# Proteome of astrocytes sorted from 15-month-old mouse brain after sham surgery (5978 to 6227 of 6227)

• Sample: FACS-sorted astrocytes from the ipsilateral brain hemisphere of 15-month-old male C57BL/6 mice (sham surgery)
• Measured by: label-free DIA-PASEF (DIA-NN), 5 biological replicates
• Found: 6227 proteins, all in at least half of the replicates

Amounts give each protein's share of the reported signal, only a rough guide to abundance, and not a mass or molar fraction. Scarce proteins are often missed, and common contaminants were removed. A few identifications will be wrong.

5978. Aptx (Aprataxin) [Q7TQC5] | 5.3 ppm, detected in 4 of 5
5979. Stxbp5 (Syntaxin-binding protein 5) [Q8K400] | 5.3 ppm, detected in 3 of 5
5980. Hycc1 (Hyccin) [Q6P9N1] | 5.3 ppm, detected in 3 of 5
5981. Rab3ip (Rab-3A-interacting protein) [Q68EF0] | 5.3 ppm, detected in 4 of 5
5982. Sema6d (Semaphorin-6D) [Q76KF0] | 5.2 ppm
5983. Prox1 (Prospero homeobox protein 1) [P48437] | 5.2 ppm, detected in 4 of 5
5984. Wdr41 (WD repeat-containing protein 41) [Q3UDP0] | 5.2 ppm
5985. Drc3 (Dynein regulatory complex subunit 3) [Q9D5E4] | 5.2 ppm, detected in 4 of 5
5986. Rasal2 (RAS protein activator like 2) [D3YUS5] | 5.2 ppm
5987. Dhrs13 (Dehydrogenase/reductase SDR family member 13) [Q5SS80] | 5.2 ppm, detected in 4 of 5
5988. Anks1b (Ankyrin repeat and sterile alpha motif domain-containing protein 1B) [Q8BIZ1] | 5.2 ppm
5989. Cep78 (Centrosomal protein of 78 kDa) [Q6IRU7] | 5.1 ppm, detected in 4 of 5
5990. Tatdn1 (Deoxyribonuclease TATDN1) [Q6P8M1] | 5.1 ppm, detected in 3 of 5
5991. Apobec2 (C->U-editing enzyme APOBEC-2) [Q9WV35] | 5.1 ppm, detected in 4 of 5
5992. Katnb1 (Katanin p80 WD40 repeat-containing subunit B1) [Q8BG40] | 5.1 ppm, detected in 4 of 5
5993. Fer (Tyrosine-protein kinase Fer) [P70451] | 5.1 ppm
5994. Kmt2d (Histone-lysine N-methyltransferase 2D) [Q6PDK2] | 5.1 ppm
5995. Sox10 (Transcription factor SOX-10) [Q04888] | 5.1 ppm, detected in 4 of 5
5996. Tfpt (TCF3 fusion partner homolog) [Q3U1J1] | 5.1 ppm, detected in 4 of 5
5997. Stambpl1 (AMSH-like protease) [Q76N33] | 5.1 ppm
5998. Kdm1b (Lysine-specific histone demethylase 1B) [Q8CIG3] | 5.1 ppm
5999. Trim35 (E3 ubiquitin-protein ligase TRIM35) [Q8C006] | 5.1 ppm
6000. Mpp3 (MAGUK p55 subfamily member 3) [O88910] | 5 ppm, detected in 3 of 5
6001. Armh3 (Armadillo-like helical domain-containing protein 3) [Q6PD19] | 5 ppm, detected in 4 of 5
6002. Dynlt1 (Dynein light chain Tctex-type 1) [P51807] | 5 ppm, detected in 4 of 5
6003. Nfkb2 (Nuclear factor NF-kappa-B p100 subunit) [Q9WTK5] | 5 ppm
6004. Riok3 (Serine/threonine-protein kinase RIO3) [Q9DBU3] | 5 ppm, detected in 4 of 5
6005. Cul9 (Cullin-9) [Q80TT8] | 5 ppm
6006. Med12 (Mediator of RNA polymerase II transcription subunit 12) [A2AGH6] | 5 ppm
6007. Bmpr2 (Bone morphogenetic protein receptor type-2) [O35607] | 5 ppm
6008. Cnbp (CCHC-type zinc finger nucleic acid binding protein) [P53996] | 5 ppm, detected in 3 of 5
6009. Rai14 (Ankycorbin) [Q9EP71] | 5 ppm, detected in 4 of 5
6010. Hspa1l (Heat shock 70 kDa protein 1-like) [P16627] | 4.9 ppm, detected in 3 of 5
6011. Aar2 (Protein AAR2 homolog) [Q9D2V5] | 4.9 ppm, detected in 4 of 5
6012. Dgcr8 (Microprocessor complex subunit DGCR8) [Q9EQM6] | 4.9 ppm, detected in 4 of 5
6013. Mrpl34 (Large ribosomal subunit protein bL34m) [Q99N91] | 4.9 ppm, detected in 4 of 5
6014. Eno4 (Enolase 4) [Q8C042] | 4.9 ppm
6015. Itgb4 (Integrin beta-4) [A2A863] | 4.9 ppm, detected in 4 of 5
6016. Rfc5 (Replication factor C subunit 5) [Q9D0F6] | 4.9 ppm, detected in 3 of 5
6017. Q9CWB7 (Glutaredoxin-like protein C5orf63 homolog) | 4.9 ppm, detected in 4 of 5
6018. Dnaaf2 (Protein kintoun) [Q8BPI1] | 4.9 ppm, detected in 3 of 5
6019. Grb14 (Growth factor receptor-bound protein 14) [Q9JLM9] | 4.9 ppm
6020. Mphosph8 (M-phase phosphoprotein 8) [Q3TYA6] | 4.8 ppm, detected in 4 of 5
6021. Nos1 (Nitric oxide synthase 1) [Q9Z0J4] | 4.8 ppm, detected in 3 of 5
6022. Slc25a44 (Solute carrier family 25 member 44) [Q8BGF9] | 4.8 ppm, detected in 3 of 5
6023. Tpgs2 (Tubulin polyglutamylase complex subunit 2) [Q66JT5] | 4.8 ppm, detected in 4 of 5
6024. Acot5 (Acyl-coenzyme A thioesterase 5) [Q6Q2Z6] | 4.8 ppm, detected in 4 of 5
6025. Znf800 (Zinc finger protein 800) [Q0VEE6] | 4.8 ppm, detected in 4 of 5
6026. Serpinb10 (Serpin B10) [Q8K1K6] | 4.8 ppm, detected in 3 of 5
6027. Mapkap1 (Target of rapamycin complex 2 subunit MAPKAP1) [Q8BKH7] | 4.8 ppm, detected in 4 of 5
6028. Rapgef1 (CRK SH3-binding GNRP) [A0A5F8MPI9] | 4.8 ppm, detected in 4 of 5
6029. Rnpc3 (RNA-binding region-containing protein 3) [Q3UZ01] | 4.8 ppm, detected in 3 of 5
6030. Cdk4 (Cyclin-dependent kinase 4) [P30285] | 4.8 ppm, detected in 4 of 5
6031. Eif4enif1 (Eukaryotic translation initiation factor 4E transporter) [Q9EST3] | 4.7 ppm, detected in 4 of 5
6032. Cnot11 (CCR4-NOT transcription complex subunit 11) [Q9CWN7] | 4.7 ppm, detected in 4 of 5
6033. Imp4 (U3 small nucleolar ribonucleoprotein protein IMP4) [Q8VHZ7] | 4.7 ppm
6034. Lyrm9 (LYR motif-containing protein 9) [Q3UN90] | 4.7 ppm, detected in 3 of 5
6035. Sugp2 (SURP and G-patch domain-containing protein 2) [Q8CH09] | 4.7 ppm
6036. Slco1a6 (Solute carrier organic anion transporter family member 1A6) [Q99J94] | 4.7 ppm, detected in 3 of 5
6037. Lgmn (Legumain) [O89017] | 4.7 ppm, detected in 4 of 5
6038. Dnaaf3 (Dynein axonemal assembly factor 3) [Q3UYV8] | 4.7 ppm, detected in 4 of 5
6039. Pop1 (Processing of 1, ribonuclease P/MRP family, (S. cerevisiae)) [Q8K205] | 4.7 ppm
6040. Gnpat (Dihydroxyacetone phosphate acyltransferase) [P98192] | 4.7 ppm, detected in 4 of 5
6041. Ifnar2 (Interferon alpha/beta receptor 2) [O35664] | 4.7 ppm, detected in 4 of 5
6042. Taf3 (Transcription initiation factor TFIID subunit 3) [Q5HZG4] | 4.6 ppm, detected in 4 of 5
6043. Nsun6 (tRNA (cytosine(72)-C(5))-methyltransferase NSUN6) [Q7TS68] | 4.6 ppm, detected in 3 of 5
6044. Rfc1 (Replication factor C subunit 1) [P35601] | 4.6 ppm, detected in 3 of 5
6045. Ddx18 (ATP-dependent RNA helicase DDX18) [Q8K363] | 4.6 ppm, detected in 3 of 5
6046. Gdpd2 (Glycerophosphoinositol inositolphosphodiesterase GDPD2) [Q9ESM6] | 4.6 ppm, detected in 4 of 5
6047. Maml2 (Mastermind like transcriptional coactivator 2) [F6U238] | 4.6 ppm, detected in 3 of 5
6048. Iqgap2 (Ras GTPase-activating-like protein IQGAP2) [Q3UQ44] | 4.6 ppm, detected in 4 of 5
6049. Ldb3 (LIM domain-binding protein 3) [Q9JKS4] | 4.6 ppm, detected in 3 of 5
6050. Tubgcp4 (Gamma-tubulin complex component 4) [Q9D4F8] | 4.6 ppm, detected in 4 of 5
6051. Snx8 (Sorting nexin-8) [Q8CFD4] | 4.6 ppm, detected in 3 of 5
6052. Gcnt4 (Beta-1,3-galactosyl-O-glycosyl-glycoprotein beta-1,6-N-acetylglucosaminyltransferase 4) [E9Q649] | 4.6 ppm
6053. Phka2 (Phosphorylase b kinase regulatory subunit alpha, liver isoform) [Q8BWJ3] | 4.5 ppm, detected in 3 of 5
6054. Hcfc2 (Host cell factor 2) [Q9D968] | 4.5 ppm
6055. Mrpl30 (Large ribosomal subunit protein uL30m) [Q9D7N6] | 4.5 ppm, detected in 3 of 5
6056. Mideas (Mitotic deacetylase associated SANT domain protein) [E9Q2I4] | 4.5 ppm
6057. Olig2 (Oligodendrocyte transcription factor 2) [Q9EQW6] | 4.4 ppm, detected in 3 of 5
6058. Casp9 (Caspase-9) [Q8C3Q9] | 4.4 ppm, detected in 4 of 5
6059. Ift80 (Intraflagellar transport protein 80 homolog) [Q8K057] | 4.4 ppm, detected in 3 of 5
6060. Slc39a11 (Zinc transporter ZIP11) [Q8BWY7] | 4.3 ppm, detected in 4 of 5
6061. Gpsm2 (G-protein-signaling modulator 2) [Q8VDU0] | 4.3 ppm, detected in 4 of 5
6062. Enpp1 (Ectonucleotide pyrophosphatase/phosphodiesterase family member 1) [P06802] | 4.3 ppm, detected in 3 of 5
6063. Wac (WW domain-containing adapter protein with coiled-coil) [Q924H7] | 4.3 ppm, detected in 3 of 5
6064. P2rx4 (P2X purinoceptor 4) [Q9JJX6] | 4.3 ppm, detected in 4 of 5
6065. Dhx37 (DEAH (Asp-Glu-Ala-His) box polypeptide 37) [Q6NZL1] | 4.3 ppm
6066. Atg12 (Ubiquitin-like protein ATG12) [Q9CQY1] | 4.3 ppm, detected in 3 of 5
6067. Atp11c (Phospholipid-transporting ATPase 11C) [Q9QZW0] | 4.3 ppm, detected in 3 of 5
6068. Utp4 (U3 small nucleolar RNA-associated protein 4 homolog) [Q8R2N2] | 4.3 ppm, detected in 3 of 5
6069. Icam2 (Intercellular adhesion molecule 2) [P35330] | 4.3 ppm, detected in 4 of 5
6070. Pnisr (Arginine/serine-rich protein PNISR) [A2AJT4] | 4.2 ppm, detected in 3 of 5
6071. Prrx1 (Paired mesoderm homeobox protein 1) [P63013] | 4.2 ppm, detected in 3 of 5
6072. Uri1 (Unconventional prefoldin RPB5 interactor) [Q3TLD5] | 4.2 ppm, detected in 3 of 5
6073. Deptor (DEP domain-containing mTOR-interacting protein) [Q570Y9] | 4.2 ppm, detected in 3 of 5
6074. Cnn2 (Calponin-2) [Q08093] | 4.2 ppm, detected in 4 of 5
6075. Kansl3 (KAT8 regulatory NSL complex subunit 3) [A2RSY1] | 4.2 ppm, detected in 4 of 5
6076. Flt1 (Vascular endothelial growth factor receptor 1) [P35969] | 4.1 ppm, detected in 3 of 5
6077. Gm12695 (Uncharacterized protein C1orf87 homolog) [A2AGB2] | 4.1 ppm
6078. Lrrc46 (Leucine-rich repeat-containing protein 46) [Q9DAP0] | 4.1 ppm, detected in 4 of 5
6079. Mtus1 (Microtubule-associated tumor suppressor 1 homolog) [Q5HZI1] | 4.1 ppm, detected in 3 of 5
6080. Cnot8 (CCR4-NOT transcription complex subunit 8) [Q9D8X5] | 4.1 ppm, detected in 4 of 5
6081. Pak4 (Serine/threonine-protein kinase PAK 4) [Q8BTW9] | 4.1 ppm, detected in 3 of 5
6082. Klk5 (Kallikrein c) [Q9D140] | 4.1 ppm, detected in 3 of 5
6083. Clip3 (CAP-Gly domain-containing linker protein 3) [B9EHT4] | 4.1 ppm, detected in 4 of 5
6084. Pigo (GPI ethanolamine phosphate transferase 3, catalytic subunit) [Q9JJI6] | 4 ppm
6085. Ate1 (Arginyl-tRNA--protein transferase 1) [Q9Z2A5] | 4 ppm, detected in 3 of 5
6086. Aoc3 (Amine oxidase [copper-containing] 3) [O70423] | 4 ppm, detected in 3 of 5
6087. Tnrc6a (Trinucleotide repeat-containing gene 6A protein) [Q3UHK8] | 4 ppm, detected in 3 of 5
6088. Sp100 (Nuclear autoantigen Sp-100) [O35892] | 4 ppm, detected in 4 of 5
6089. Sphk2 (Sphingosine kinase 2) [Q9JIA7] | 4 ppm, detected in 3 of 5
6090. Dennd6a (Protein DENND6A) [Q8BH65] | 3.9 ppm, detected in 3 of 5
6091. Iqcb1 (IQ calmodulin-binding motif-containing protein 1) [Q8BP00] | 3.9 ppm, detected in 4 of 5
6092. Tut7 (Terminal uridylyltransferase 7) [Q5BLK4] | 3.9 ppm, detected in 4 of 5
6093. Acacb (Acetyl-CoA carboxylase 2) [E9Q4Z2] | 3.9 ppm, detected in 4 of 5
6094. Dyrk1a (Dual specificity tyrosine-phosphorylation-regulated kinase 1A) [Q61214] | 3.9 ppm, detected in 3 of 5
6095. Adcy9 (Adenylate cyclase type 9) [P51830] | 3.9 ppm, detected in 4 of 5
6096. Ing5 (Inhibitor of growth protein 5) [Q9D8Y8] | 3.9 ppm, detected in 4 of 5
6097. Gucy1a2 (Guanylate cyclase soluble subunit alpha-2) [F8VQK3] | 3.9 ppm
6098. Scyl2 (SCY1-like protein 2) [Q8CFE4] | 3.9 ppm, detected in 4 of 5
6099. Zfp644 (Zinc finger protein 644) [E9Q624] | 3.9 ppm, detected in 3 of 5
6100. Sgf29 (SAGA-associated factor 29) [Q9DA08] | 3.9 ppm
6101. Haus4 (HAUS augmin-like complex subunit 4) [Q8BFT2] | 3.8 ppm, detected in 3 of 5
6102. Gga3 (ADP-ribosylation factor-binding protein GGA3) [Q8BMI3] | 3.8 ppm, detected in 3 of 5
6103. Lpo (Lactoperoxidase) [Q5SW46] | 3.8 ppm, detected in 3 of 5
6104. Telo2 (Telomere length regulation protein TEL2 homolog) [Q9DC40] | 3.8 ppm, detected in 3 of 5
6105. Rgs17 (Regulator of G-protein signaling 17) [Q9QZB0] | 3.8 ppm
6106. Apoc1 (Apolipoprotein C-I) [P34928] | 3.8 ppm, detected in 3 of 5
6107. Pycard (Apoptosis-associated speck-like protein containing a CARD) [Q9EPB4] | 3.7 ppm, detected in 3 of 5
6108. Mga (MAX gene-associated protein) [A2AWL7] | 3.7 ppm
6109. Stat2 (Signal transducer and activator of transcription 2) [Q9WVL2] | 3.7 ppm
6110. A430005L14Rik (RIKEN cDNA A430005L14 gene) [E9PUH0] | 3.7 ppm, detected in 4 of 5
6111. Haus1 (HAUS augmin-like complex subunit 1) [Q8BHX1] | 3.7 ppm, detected in 3 of 5
6112. Cep95 (Centrosomal protein of 95 kDa) [Q8BVV7] | 3.7 ppm, detected in 4 of 5
6113. Dusp23 (Dual specificity protein phosphatase 23) [Q6NT99] | 3.7 ppm
6114. Zfp266 (Zinc finger protein 266) [E9Q2S7] | 3.7 ppm, detected in 3 of 5
6115. Rnf13 (E3 ubiquitin-protein ligase RNF13) [O54965] | 3.6 ppm, detected in 3 of 5
6116. Trim41 (E3 ubiquitin-protein ligase TRIM41) [Q5NCC3] | 3.6 ppm, detected in 3 of 5
6117. Tmem231 (Transmembrane protein 231) [Q3U284] | 3.6 ppm, detected in 3 of 5
6118. Tap1 (Antigen peptide transporter 1) [P21958] | 3.6 ppm, detected in 3 of 5
6119. Stxbp5l (Syntaxin-binding protein 5-like) [Q5DQR4] | 3.6 ppm, detected in 3 of 5
6120. Stk10 (Serine/threonine-protein kinase 10) [O55098] | 3.6 ppm, detected in 3 of 5
6121. Nphp4 (Nephrocystin-4) [P59240] | 3.6 ppm, detected in 4 of 5
6122. Msh6 (DNA mismatch repair protein Msh6) [P54276] | 3.5 ppm, detected in 3 of 5
6123. Plcxd3 (PI-PLC X domain-containing protein 3) [Q8BLJ3] | 3.5 ppm, detected in 3 of 5
6124. Tefm (Transcription elongation factor, mitochondrial) [Q5SSK3] | 3.5 ppm, detected in 3 of 5
6125. Meltf (Melanotransferrin) [Q9R0R1] | 3.5 ppm, detected in 3 of 5
6126. Atp7a (Copper-transporting ATPase 1) [Q64430] | 3.5 ppm, detected in 4 of 5
6127. Dennd4a (DENN domain containing 4A) [E9Q8V6] | 3.5 ppm
6128. Synpo2 (Synaptopodin-2) [Q91YE8] | 3.5 ppm, detected in 3 of 5
6129. Gemin8 (Gem-associated protein 8) [Q8BHE1] | 3.4 ppm, detected in 4 of 5
6130. Foxred1 (FAD-dependent oxidoreductase domain-containing protein 1) [Q3TQB2] | 3.4 ppm, detected in 4 of 5
6131. Dmtn (Dematin) [Q9WV69] | 3.4 ppm, detected in 3 of 5
6132. Tmem278 (Transmembrane protein 278) [Q3TYP4] | 3.4 ppm, detected in 3 of 5
6133. Fads3 (Fatty acid desaturase 3) [Q9JJE7] | 3.4 ppm, detected in 3 of 5
6134. Fhad1 (Forkhead-associated domain-containing protein 1) [A6PWD2] | 3.4 ppm, detected in 4 of 5
6135. Supt7l (STAGA complex 65 subunit gamma) [Q9CZV5] | 3.3 ppm, detected in 3 of 5
6136. Eif2b2 (Translation initiation factor eIF2B subunit beta) [Q99LD9] | 3.3 ppm, detected in 3 of 5
6137. Ccdc78 (Coiled-coil domain-containing protein 78) [D3Z5T1] | 3.3 ppm, detected in 3 of 5
6138. Llph (Protein LLP homolog) [Q9D945] | 3.3 ppm, detected in 3 of 5
6139. Q3KNL4 (UPF0728 protein C10orf53 homolog) | 3.3 ppm, detected in 3 of 5
6140. Snx32 (Sorting nexin-32) [Q80ZJ7] | 3.3 ppm, detected in 4 of 5
6141. Dpy19l1 (Protein C-mannosyl-transferase DPY19L1) [A6X919] | 3.2 ppm, detected in 4 of 5
6142. Ercc2 (General transcription and DNA repair factor IIH helicase subunit XPD) [O08811] | 3.2 ppm
6143. Cep97 (Centrosomal protein of 97 kDa) [Q9CZ62] | 3.2 ppm, detected in 3 of 5
6144. Gse1 (Genetic suppressor element 1) [Q3U3C9] | 3.2 ppm, detected in 4 of 5
6145. Rpap1 (RNA polymerase II-associated protein 1) [Q80TE0] | 3.1 ppm, detected in 3 of 5
6146. Myrf (Myelin regulatory factor) [Q3UR85] | 3.1 ppm, detected in 3 of 5
6147. Taok2 (Serine/threonine-protein kinase TAO2) [Q6ZQ29] | 3.1 ppm, detected in 4 of 5
6148. Triobp (TRIO and F-actin-binding protein) [Q99KW3] | 3.1 ppm, detected in 3 of 5
6149. Dstyk (Dual serine/threonine and tyrosine protein kinase) [Q6XUX1] | 3.1 ppm, detected in 3 of 5
6150. Nkiras1 (NF-kappa-B inhibitor-interacting Ras-like protein 1) [Q8CEC5] | 3 ppm, detected in 3 of 5
6151. Dennd2c (DENN domain-containing protein 2C) [Q6P9P8] | 3 ppm, detected in 3 of 5
6152. Nrxn3 (Neurexin-3) [Q6P9K9] | 3 ppm, detected in 3 of 5
6153. Hmgcr (3-hydroxy-3-methylglutaryl-coenzyme A reductase) [Q01237] | 3 ppm, detected in 3 of 5
6154. Lyst (Lysosomal-trafficking regulator) [P97412] | 3 ppm, detected in 4 of 5
6155. Inpp4a (Inositol polyphosphate-4-phosphatase type I A) [Q9EPW0] | 3 ppm, detected in 3 of 5
6156. Ipo8 (Importin-8) [Q7TMY7] | 3 ppm, detected in 3 of 5
6157. Mrpl20 (Large ribosomal subunit protein bL20m) [Q9CQL4] | 3 ppm, detected in 3 of 5
6158. Ddx51 (ATP-dependent RNA helicase DDX51) [Q6P9R1] | 2.9 ppm, detected in 4 of 5
6159. Msto1 (Protein misato homolog 1) [Q2YDW2] | 2.9 ppm, detected in 4 of 5
6160. Snx20 (Sorting nexin-20) [Q9D2Y5] | 2.9 ppm, detected in 3 of 5
6161. Whr1 (Winged helix repair factor 1) [Q9JHN8] | 2.9 ppm, detected in 3 of 5
6162. Nrbf2 (Nuclear receptor-binding factor 2) [Q8VCQ3] | 2.9 ppm, detected in 3 of 5
6163. Fkbpl (FK506-binding protein-like) [O35450] | 2.9 ppm, detected in 3 of 5
6164. Sirt6 (NAD-dependent protein deacylase sirtuin-6) [P59941] | 2.9 ppm, detected in 3 of 5
6165. Prmt6 (Protein arginine N-methyltransferase 6) [Q6NZB1] | 2.9 ppm, detected in 3 of 5
6166. Tle4 (Transducin-like enhancer protein 4) [Q62441] | 2.9 ppm, detected in 3 of 5
6167. Lsg1 (Large subunit GTPase 1 homolog) [Q3UM18] | 2.9 ppm, detected in 3 of 5
6168. Abraxas1 (BRCA1-A complex subunit Abraxas 1) [Q8BPZ8] | 2.9 ppm, detected in 3 of 5
6169. Trim12c (Tripartite motif-containing 12C) [D3Z3L3] | 2.8 ppm, detected in 3 of 5
6170. Irf9 (Interferon regulatory factor 9) [Q61179] | 2.8 ppm, detected in 4 of 5
6171. Cipc (CLOCK-interacting pacemaker) [Q8R0W1] | 2.8 ppm, detected in 3 of 5
6172. Lonrf3 (LON peptidase N-terminal domain and RING finger protein 3) [Q9D4H7] | 2.8 ppm, detected in 3 of 5
6173. Cit (Citron Rho-interacting kinase) [P49025] | 2.8 ppm, detected in 3 of 5
6174. Kiaa2013 (Uncharacterized protein KIAA2013) [Q91X21] | 2.8 ppm, detected in 4 of 5
6175. Ric1 (Guanine nucleotide exchange factor subunit RIC1) [Q69ZJ7] | 2.8 ppm
6176. Stk16 (Serine/threonine-protein kinase 16) [O88697] | 2.8 ppm, detected in 3 of 5
6177. Gstm6 (Glutathione S-transferase Mu 6) [O35660] | 2.8 ppm, detected in 3 of 5
6178. Plekhh1 (Pleckstrin homology domain-containing family H member 1) [Q80TI1] | 2.8 ppm, detected in 3 of 5
6179. Ulk4 (Serine/threonine-protein kinase ULK4) [Q3V129] | 2.8 ppm, detected in 3 of 5
6180. Clcn7 (H(+)/Cl(-) exchange transporter 7) [O70496] | 2.8 ppm, detected in 4 of 5
6181. Fgb (Fibrinogen beta chain) [Q8K0E8] | 2.8 ppm, detected in 3 of 5
6182. Kctd21 (BTB/POZ domain-containing protein KCTD21) [Q3URF8] | 2.7 ppm, detected in 3 of 5
6183. Recql (ATP-dependent DNA helicase Q1) [Q9Z129] | 2.7 ppm, detected in 4 of 5
6184. Kin (DNA/RNA-binding protein KIN17) [Q8K339] | 2.7 ppm, detected in 3 of 5
6185. Wdsub1 (WD repeat, SAM and U-box domain-containing protein 1) [Q9D0I6] | 2.7 ppm, detected in 3 of 5
6186. Ascc3 (Activating signal cointegrator 1 complex subunit 3) [E9PZJ8] | 2.7 ppm, detected in 3 of 5
6187. Rims1 (Regulating synaptic membrane exocytosis protein 1) [Q99NE5] | 2.6 ppm, detected in 3 of 5
6188. Stk17b (Serine/threonine-protein kinase 17B) [Q8BG48] | 2.6 ppm, detected in 3 of 5
6189. Spag17 (Sperm-associated antigen 17) [Q5S003] | 2.6 ppm, detected in 3 of 5
6190. Ldb1 (LIM domain-binding protein 1) [P70662] | 2.6 ppm, detected in 3 of 5
6191. Iqsec2 (IQ motif and SEC7 domain-containing protein 2) [Q5DU25] | 2.6 ppm, detected in 3 of 5
6192. Ccdc13 (Coiled-coil domain-containing protein 13) [D3YV10] | 2.6 ppm, detected in 3 of 5
6193. Eps8l2 (Epidermal growth factor receptor kinase substrate 8-like protein 2) [Q99K30] | 2.6 ppm, detected in 3 of 5
6194. Nt5dc1 (5'-nucleotidase domain-containing protein 1) [Q8C5P5] | 2.6 ppm, detected in 3 of 5
6195. Kat2b (Histone acetyltransferase KAT2B) [Q9JHD1] | 2.5 ppm, detected in 3 of 5
6196. Gtpbp3 (5-taurinomethyluridine-[tRNA] synthase subunit GTPB3, mitochondrial) [Q923K4] | 2.5 ppm, detected in 4 of 5
6197. Shc3 (SHC-transforming protein 3) [Q61120] | 2.5 ppm, detected in 3 of 5
6198. Nle1 (Notchless protein homolog 1) [Q8VEJ4] | 2.5 ppm, detected in 3 of 5
6199. Cacna2d3 (Voltage-dependent calcium channel subunit alpha-2/delta-3) [Q9Z1L5] | 2.4 ppm, detected in 3 of 5
6200. Pcgf1 (Polycomb group RING finger protein 1) [Q8R023] | 2.4 ppm, detected in 3 of 5
6201. Prmt9 (Protein arginine N-methyltransferase 9) [Q3U3W5] | 2.4 ppm, detected in 3 of 5
6202. Fmod (Fibromodulin) [P50608] | 2.4 ppm, detected in 4 of 5
6203. Sidt2 (SID1 transmembrane family member 2) [Q8CIF6] | 2.3 ppm, detected in 3 of 5
6204. Nr2c1 (Nuclear receptor subfamily 2 group C member 1) [Q505F1] | 2.3 ppm, detected in 3 of 5
6205. Sirt4 (NAD-dependent protein lipoamidase sirtuin-4, mitochondrial) [Q8R216] | 2.3 ppm, detected in 3 of 5
6206. Esrra (Steroid hormone receptor ERR1) [O08580] | 2.2 ppm, detected in 3 of 5
6207. St3gal5 (Lactosylceramide alpha-2,3-sialyltransferase) [O88829] | 2.2 ppm, detected in 4 of 5
6208. Lrrcc1 (Leucine-rich repeat and coiled-coil domain-containing protein 1) [Q69ZB0] | 2.2 ppm
6209. Foxn3 (Forkhead box protein N3) [Q499D0] | 2.2 ppm, detected in 3 of 5
6210. Map3k7 (Mitogen-activated protein kinase kinase kinase 7) [Q62073] | 2.2 ppm, detected in 3 of 5
6211. Ankrd27 (Ankyrin repeat domain-containing protein 27) [Q3UMR0] | 2 ppm, detected in 4 of 5
6212. Nos3 (Nitric oxide synthase 3) [P70313] | 2 ppm, detected in 3 of 5
6213. Pla2g4a (Cytosolic phospholipase A2) [P47713] | 2 ppm, detected in 3 of 5
6214. Psmg3 (Proteasome assembly chaperone 3) [Q9CZH3] | 1.9 ppm, detected in 3 of 5
6215. Nhlrc1 (E3 ubiquitin-protein ligase NHLRC1) [Q8BR37] | 1.9 ppm, detected in 3 of 5
6216. Snx10 (Sorting nexin-10) [Q9CWT3] | 1.9 ppm, detected in 3 of 5
6217. Pdcd7 (Programmed cell death protein 7) [Q9WTY1] | 1.8 ppm, detected in 3 of 5
6218. Grm1 (Metabotropic glutamate receptor 1) [P97772] | 1.7 ppm, detected in 3 of 5
6219. Fcgbp (Mucin-2) [E9Q0B5] | 1.7 ppm, detected in 3 of 5
6220. Nol9 (Polynucleotide 5'-hydroxyl-kinase NOL9) [Q3TZX8] | 1.7 ppm, detected in 3 of 5
6221. Xaf1 (XIAP-associated factor 1) [Q5NBU8] | 1.6 ppm, detected in 3 of 5
6222. Mkln1 (Muskelin) [O89050] | 1.5 ppm, detected in 3 of 5
6223. Ankrd28 (Serine/threonine-protein phosphatase 6 regulatory ankyrin repeat subunit A) [Q505D1] | 1.5 ppm, detected in 3 of 5
6224. LRWD1 (Leucine-rich repeat and WD repeat-containing protein 1) [Q8BUI3] | 1.3 ppm, detected in 3 of 5
6225. Taf9 (Transcription initiation factor TFIID subunit 9) [Q8VI33] | 1.3 ppm, detected in 3 of 5
6226. Mycbpap (MYCBP-associated protein) [Q5SUV2] | 0.88 ppm, detected in 3 of 5
6227. Tbc1d4 (TBC1 domain family member 4) [Q8BYJ6] | 0.63 ppm, detected in 4 of 5